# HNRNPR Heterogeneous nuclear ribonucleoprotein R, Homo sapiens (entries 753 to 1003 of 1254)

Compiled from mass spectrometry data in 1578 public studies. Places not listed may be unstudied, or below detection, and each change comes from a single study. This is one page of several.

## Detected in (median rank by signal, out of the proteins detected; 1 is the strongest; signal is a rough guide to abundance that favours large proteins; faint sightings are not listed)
olfactory mucosa	rank 730 of 3300 (1 study)
myotubes	rank 630 of 2500 (3 studies, 610 to 1500)
pancreatic ductal adenocarcinoma xenograft (Homo sapiens with Mus musculus)	rank 670 of 2800 (1 study)
duodenum	rank 460 of 1300 (2 studies, 440 to 490)
monocyte-derived macrophages	rank 790 of 3900 (10 studies, middle half 620 to 930)
hippocampus	rank 830 of 4200 (3 studies, 770 to 1700)
Tig120 fibroblasts	rank 760 of 3500 (1 study)
neutrophils	rank 710 of 3100 (4 studies, 550 to 950)
heart left ventricle	rank 960 of 5500 (3 studies, 780 to 1700)
RT-112 cells	rank 660 of 2600 (2 studies, 360 to 960)
left ventricle	rank 980 of 5600 (4 studies, 750 to 1400)
RERF-LC-KJ cells	rank 740 of 3300 (1 study)
brain	rank 900 of 4700 (5 studies, 420 to 1200)
blood neutrophils	rank 820 of 3800 (9 studies, middle half 740 to 950)
trigeminal ganglion	rank 630 of 2300 (1 study)
jejunal enteroids	rank 1100 of 6700 (1 study)
temporal cortex	rank 920 of 4800 (2 studies, 680 to 1200)
QH cells	rank 800 of 3500 (1 study)
frontal cortex	rank 790 of 3500 (6 studies, 260 to 1600)
MDA-MB-436 cells	rank 540 of 1600 (1 study)
appendix	rank 610 of 2000 (1 study)
gingiva	rank 510 of 1400 (1 study)
bone marrow-derived mesenchymal stromal cells	rank 350 of 650 (1 study)
skull	rank 890 of 4200 (2 studies, 790 to 980)
carotid atherosclerotic plaque	rank 750 of 3000 (2 studies, 510 to 990)
upper respiratory tract swabs (Homo sapiens with Severe acute respiratory syndrome coronavirus 2)	rank 480 of 1200 (1 study)
Huh7 cells (Homo sapiens with Dengue virus)	rank 580 of 1800 (1 study)
pancreatic ductal adenocarcinoma cells	rank 520 of 1400 (1 study)
H4 neuroglioma cells	rank 820 of 3500 (1 study)
seminal vesicle	rank 600 of 1800 (1 study)
UPMM2 cells	rank 760 of 3000 (1 study)
mature scar	rank 530 of 1400 (1 study)
primary hepatocytes	rank 1000 of 5400 (2 studies, 440 to 1600)
outer foreskin	rank 350 of 600 (1 study)
foreskin fibroblasts	rank 780 of 3000 (3 studies, 460 to 950)
podocytes	rank 770 of 2900 (1 study)
Huh7 cells (Homo sapiens with Zika virus)	rank 610 of 1800 (1 study)
jejunal enterocytes	rank 1100 of 6200 (1 study)
iris	rank 760 of 2800 (1 study)
mammary gland	rank 450 of 950 (1 study)
bone marrow stromal stem cells	rank 880 of 3700 (1 study)
jejunal mucosa	rank 1200 of 6400 (1 study)
heart	rank 860 of 3500 (4 studies, 490 to 1400)
leukocytes	rank 440 of 880 (1 study)
THP-1 cells (Homo sapiens with Mycobacterium marinum)	rank 810 of 3100 (1 study)
skull bone marrow	rank 970 of 4300 (1 study)
SNU-475 cells	rank 470 of 1000 (1 study)
Huh-7 Lunet cells	rank 770 of 2700 (1 study)
ACH-3P cells	rank 760 of 2600 (1 study)
articular cartilage	rank 930 of 3800 (2 studies, 440 to 1400)
right atrial appendage	rank 940 of 3900 (1 study)
rectal cancer	rank 950 of 4000 (1 study)
arterial media	rank 390 of 670 (1 study)
T24 cells	rank 1000 of 4400 (4 studies, 430 to 2000)
PANC-1 and stellate cell co-culture	rank 710 of 2200 (1 study)
uterine fluid	rank 760 of 2400 (1 study)
brown adipocytes	rank 860 of 3100 (1 study)
inner foreskin	rank 380 of 580 (1 study)
femoral artery	rank 970 of 3600 (1 study)
amnion	rank 740 of 2100 (1 study)
skeletal muscle myotubes	rank 940 of 3400 (2 studies, 870 to 1000)
gingival crevicular fluid	rank 480 of 880 (1 study)
adipocytes	rank 980 of 3700 (2 studies)
gingival crevicular fluid (Homo sapiens with microbial community)	rank 800 of 2500 (1 study)
menstrual blood-derived mesenchymal stem cells	rank 580 of 1300 (1 study)
lymph node perfusate	rank 630 of 1500 (1 study)
subcutaneous adipose tissue	rank 910 of 3100 (4 studies, 810 to 1200)
exocrine pancreas parenchyma	rank 810 of 2500 (1 study)
LM2 cells	rank 1400 of 7400 (1 study)
uterosacral ligament	rank 490 of 870 (1 study)
medulla oblongata	rank 910 of 2900 (1 study)
NCM460 cells	rank 620 of 1300 (1 study)
tumor interstitial fluid	rank 630 of 1400 (2 studies, 350 to 900)
myoblasts	rank 890 of 2700 (2 studies, 680 to 1100)
outer annulus fibrosus	rank 670 of 1500 (1 study)
hepatocyte-like cells	rank 990 of 3300 (1 study)
hepatocytes	rank 1100 of 3500 (7 studies, 750 to 1600)
entorhinal cortex	rank 1200 of 4800 (1 study)
HCC38 cells	rank 550 of 960 (1 study)
right atrium	rank 1300 of 5200 (2 studies, 1200 to 1400)
hepatocyte spheroids	rank 1000 of 3200 (3 studies, 670 to 1200)
pancreatic tumor stroma	rank 810 of 1900 (1 study)
endometrial stromal cells	rank 660 of 1300 (1 study)
OSU-CLL cells	rank 540 of 840 (1 study)
epiretinal membrane	rank 630 of 1200 (1 study)
dermal interstitial fluid	rank 690 of 1300 (1 study)
infrarenal aorta	rank 940 of 2300 (1 study)
stratum corneum	rank 1200 of 3500 (1 study)
white blood cells	rank 910 of 2100 (2 studies, 400 to 1400)
liver spheroids	rank 1200 of 3700 (2 studies, 690 to 1700)
SU-DIPGXIII cells	rank 1000 of 2600 (1 study)
brainstem	rank 1300 of 4000 (1 study)
meninges	rank 1100 of 2800 (2 studies, 1000 to 1100)
prostate tumor xenograft	rank 800 of 1500 (1 study)
amygdala	rank 870 of 1700 (1 study)
MCF7-TR cells	rank 750 of 1300 (1 study)
prefrontal cortex	rank 870 of 1600 (3 studies, 450 to 1000)
follicular fluid	rank 670 of 980 (1 study)
MDA-MB-415 cells	rank 1400 of 4000 (1 study)
perirhinal cortex	rank 1600 of 4900 (1 study)
left atrium	rank 1600 of 5300 (1 study)
skeletal muscle	rank 1100 of 2400 (10 studies, middle half 830 to 1400)
nasal secretions	rank 840 of 1400 (1 study)
visceral adipose tissue	rank 1100 of 2300 (3 studies, 570 to 1100)
blood serum	rank 850 of 1300 (1 study)
bile	rank 1100 of 2000 (2 studies, 870 to 1200)
substantia nigra	rank 1700 of 5000 (2 studies, 860 to 2500)
aortic valve	rank 1500 of 3800 (1 study)
HMEC-1 cells	rank 1400 of 3300 (1 study)
mural thrombus	rank 1000 of 1700 (1 study)
HCC1937 cells	rank 1500 of 4100 (1 study)
interventricular septum	rank 1800 of 5400 (1 study)
drain fluid	rank 930 of 1500 (1 study)
H292 cells	rank 1000 of 1700 (1 study)
tear fluid	rank 1400 of 3200 (2 studies, 970 to 1800)
Huh7 cells (Homo sapiens with Poliovirus)	rank 1000 of 1800 (1 study)
CA1 region of hippocampus	rank 1800 of 5300 (1 study)
myocardium	rank 1300 of 2800 (1 study)
sputum	rank 1300 of 2600 (1 study)
HepaRG cells	rank 1200 of 2300 (2 studies, 770 to 1600)
skeletal muscle fibers	rank 1300 of 2400 (3 studies, 1200 to 1500)
ocular surface	rank 1100 of 1600 (1 study)
left atrial appendage	rank 1300 of 2200 (1 study)
left ventricle myocardium	rank 1500 of 2800 (1 study)
thrombus	rank 1500 of 2300 (1 study)
pleura	rank 2300 of 5500 (1 study)
colon submucosa/wall	rank 1700 of 3000 (1 study)
carotid artery	rank 1500 of 2200 (1 study)
HFE145 cells	rank 1600 of 2400 (1 study)
motor cortex	rank 1800 of 3000 (1 study)
soleus muscle	rank 2500 of 4700 (2 studies, 1400 to 3600)
germinal vesicle oocytes	rank 2800 of 6000 (1 study)
BxPC-3 cells	rank 2100 of 3300 (3 studies, 270 to 2200)
HFF cells infected with parasites (Toxoplasma gondii with Homo sapiens)	rank 2400 of 4000 (1 study)
2-cell embryo	rank 3100 of 6100 (1 study)
temporal artery	rank 2700 of 4200 (1 study)
SaOS-2 cells	rank 3500 of 7000 (1 study)
occipital artery	rank 2700 of 4200 (1 study)
sperm	rank 3400 of 6300 (2 studies, 1900 to 4800)
blood platelets	rank 2700 of 4100 (1 study)

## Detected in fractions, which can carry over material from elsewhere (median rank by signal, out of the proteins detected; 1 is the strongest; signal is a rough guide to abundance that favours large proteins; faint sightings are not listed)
HEK293 cells, exported nanoparticle-condensate complexes	rank 4 of 2500 (1 study)
KBM-7 cells, chromatin	rank 22 of 3200 (1 study)
HEK293F cells, nucleus	rank 29 of 5100 (1 study)
KU812 cells, RNA-binding proteome	rank 16 of 1400 (1 study)
HEK293 cells, chromatin	rank 32 of 4500 (1 study)
U2OS cells, chromatin	rank 38 of 3100 (1 study)
HAP1 cells, nucleus	rank 34 of 2400 (1 study)
HEK293T cells, microsomes	rank 60 of 6400 (1 study)
kidney organoids, extracellular matrix	rank 46 of 3500 (1 study)
RPE1 cells, DNA-protein cross-links	rank 38 of 2200 (1 study)
Jurkat cells, nucleus	rank 38 of 1900 (1 study)
foreskin fibroblasts, nucleus	rank 59 of 4500 (1 study)
REH cells, nucleus	rank 34 of 1400 (1 study)
fibroblasts, nucleus (Homo sapiens with Murine respirovirus)	rank 77 of 6600 (1 study)
fetal cortex cerebroids, soluble ECM fraction	rank 52 of 2800 (1 study)
fibroblasts, nucleus	rank 81 of 6600 (1 study)
BEAS-2B cells, nucleus	rank 61 of 3600 (1 study)
SU-DHL-5 cells, chromatin	rank 63 of 3400 (1 study)
U2OS cells, nucleus	rank 55 of 2300 (2 studies, 52 to 58)
engineered vascular tissue, ECM-enriched extract (guanidine)	rank 110 of 7800 (1 study)
RPE1 cells, chromatin	rank 85 of 4600 (1 study)
HEK293 cells, Sarkosyl-soluble fraction	rank 77 of 3300 (1 study)
HEK293 cells, nucleus	rank 47 of 1200 (1 study)
liver, mitochondria	rank 31 of 480 (1 study)
MDA-MB-231 cells, nucleus	rank 100 of 4600 (1 study)
HCT116 cells, nucleus	rank 89 of 3100 (4 studies, 40 to 150)
iPSC-derived cortical neurons, insoluble fraction	rank 100 of 3200 (1 study)
HEK293 cells, nucleoplasm	rank 110 of 3700 (2 studies, 61 to 160)
fetal cortex cerebroids, cellular CHAPS-soluble fraction	rank 99 of 2700 (1 study)
brain microvascular endothelial cells, extracellular vesicles	rank 100 of 2900 (1 study)
coronary artery endothelial cells, nucleus	rank 73 of 1200 (1 study)
rhabdomyosarcoma cells, membranes	rank 140 of 4500 (1 study)
glioblastoma cells, mitochondria-associated membranes	rank 190 of 7500 (1 study)
naive pluripotent stem cells, chromatin	rank 190 of 5600 (1 study)
MCF7 cells, nucleus	rank 79 of 980 (1 study)
A549 cells, nucleus	rank 100 of 1500 (1 study)
brain, sarkosyl-insoluble fraction	rank 140 of 2500 (1 study)
H69AR cells, membranes	rank 86 of 830 (1 study)
K562 cells, lysosomes	rank 190 of 3700 (1 study)
breast cancer bone metastatic cells, Dact1 condensates	rank 100 of 1100 (1 study)
virions (Zaire ebolavirus with Homo sapiens)	rank 180 of 3300 (1 study)
HD-MB03 cells, nucleus	rank 150 of 2200 (1 study)
NCI-H2081 cells, culture medium	rank 130 of 1400 (1 study)
HCC4018 cells, culture medium	rank 130 of 1500 (1 study)
K562 cells, NP-40-soluble fraction	rank 260 of 5400 (1 study)
fetal cortex cerebroids, insoluble extracellular matrix fraction	rank 180 of 2500 (1 study)
K562 cells, extracellular vesicles	rank 150 of 1700 (2 studies, 100 to 200)
kidney organoids, cellular fraction	rank 240 of 4100 (1 study)
brain microvessels, microvessels	rank 150 of 1600 (1 study)
aorta, heparin cation exchange peak	rank 160 of 1900 (1 study)
pancreatic cancer cell lines, nucleus	rank 200 of 2800 (1 study)
K562 cells, lysosomal insoluble fraction	rank 230 of 3600 (1 study)
BLaER1 cells, chromatin	rank 270 of 4800 (1 study)
frontal cortex, sarkosyl-insoluble fraction	rank 160 of 1400 (2 studies, 120 to 190)
cerebral cortex, sarkosyl-insoluble fraction	rank 180 of 1800 (1 study)
fibroblasts, mitochondria	rank 200 of 2300 (1 study)
cerebral cortex, microvessels	rank 340 of 6100 (1 study)
LS1034 cells, culture medium	rank 330 of 5700 (1 study)
HEK293 cells, extracellular vesicles	rank 120 of 770 (1 study)
Huh7 cells, polysomes (Homo sapiens with Poliovirus)	rank 140 of 990 (1 study)
Huh7 cells, polysomes (Homo sapiens with Zika virus)	rank 140 of 960 (1 study)
KG-1a cells, SMA-resistant membranes	rank 230 of 2700 (1 study)
fibroblasts, organelles	rank 360 of 6700 (1 study)
NGP cells, plasma membrane	rank 330 of 5500 (1 study)
HL-60 cells, nucleus	rank 180 of 1600 (2 studies, 73 to 300)
U2OS cells, microtubule-enriched residue	rank 250 of 2800 (1 study)
Huh7 cells, polysomes	rank 150 of 990 (1 study)
16HBE14o- cells, microvesicles	rank 300 of 3800 (1 study)
Huh7 cells, nucleus	rank 320 of 4200 (1 study)
HEK293F cells, cytoplasm	rank 390 of 5700 (1 study)
LN-308 cells, culture medium	rank 170 of 1100 (1 study)
retina, lysis buffer extract	rank 360 of 4400 (1 study)
retina, extracellular vesicles	rank 200 of 1300 (1 study)
U2OS cells, SDS-insoluble fraction	rank 170 of 1000 (1 study)
HEK293T cells, FUS droplets	rank 270 of 2400 (1 study)
NCCIT cells, membranes	rank 320 of 3400 (1 study)
HEK293F cells, sucrose cushion pellet	rank 250 of 2000 (1 study)
SW1353 cells, ribosomes	rank 110 of 360 (1 study)
LAPC-4 cells, extracellular vesicles	rank 430 of 5600 (1 study)
MIA PaCa-2 cells, membranes	rank 280 of 2300 (1 study)
lung fibroblasts, extracellular matrix	rank 170 of 850 (1 study)
iPSC-derived cardiac fibroblast matrix, decellularized extracellular matrix	rank 450 of 5700 (1 study)
fibroblasts, organelles (Homo sapiens with Murine respirovirus)	rank 500 of 6700 (1 study)
MDS-L cells, nucleus	rank 300 of 2400 (1 study)
AC16 cells, extracellular vesicles	rank 280 of 2000 (1 study)
Huh7 cells, polysomes (Homo sapiens with Dengue virus)	rank 180 of 880 (1 study)
dermal fibroblasts, extracellular matrix	rank 240 of 1400 (1 study)
SH-SY5Y cells, plasma membrane	rank 440 of 4600 (1 study)
NCI-H358 tumoroids, extracellular matrix extract	rank 320 of 2500 (1 study)
BJ fibroblasts, protein aggregates	rank 250 of 1500 (1 study)
SH-SY5Y cells, extracellular neuromelanin-like granules	rank 290 of 1900 (1 study)
Jurkat cells, extracellular vesicles	rank 370 of 3100 (2 studies, 320 to 420)
NLF cells, plasma membrane	rank 440 of 4300 (1 study)
stomach, ultrafiltrate below 10 kDa	rank 280 of 1700 (1 study)
trophectoderm stem cells, nanovesicles	rank 320 of 2100 (1 study)
PC-3 cells, extracellular vesicles	rank 420 of 3600 (1 study)
Expi293F cells, extracellular vesicles	rank 380 of 2900 (1 study)
U937 cells, culture medium	rank 330 of 2100 (1 study)
HCT116 cells, membranes	rank 400 of 3100 (2 studies, 110 to 690)
engineered vascular tissue, soluble extract	rank 660 of 8100 (1 study)
RPMI 8226 cells, cell surface	rank 370 of 2600 (2 studies, 240 to 510)
SK-BR-3 cells, membranes	rank 370 of 2500 (1 study)
prostate cancer cells, culture medium	rank 450 of 3600 (2 studies, 120 to 770)
1411H cells, culture medium	rank 240 of 990 (1 study)
RKO cells, culture medium	rank 360 of 2200 (1 study)
IMR-90 cells, insoluble fraction	rank 650 of 7300 (1 study)
HCT116 cells, cytoplasm	rank 450 of 3200 (1 study)
lung cancer cell lines, culture medium	rank 520 of 4100 (1 study)
L363 cells, cell surface	rank 440 of 3000 (1 study)
pancreatic cancer cells, culture medium	rank 300 of 1300 (1 study)
MHCC97L cells, extracellular vesicles	rank 310 of 1500 (1 study)